## Streptococcus pneumoniae ftsX (Cell division protein FtsX)

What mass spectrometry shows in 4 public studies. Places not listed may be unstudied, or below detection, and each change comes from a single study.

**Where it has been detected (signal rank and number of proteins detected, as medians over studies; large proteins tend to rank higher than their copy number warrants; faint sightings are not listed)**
  cultured cells; #420 of 1000 (3 studies, 420 to 570)

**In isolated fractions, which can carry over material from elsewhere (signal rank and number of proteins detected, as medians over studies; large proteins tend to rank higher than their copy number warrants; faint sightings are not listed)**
  cultured cells, extracellular vesicles; #180 of 660 (1 study)

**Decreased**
  cultures of Streptococcus pneumoniae strain 947; RPMI with glucose vs serum: 1.5x (n=6)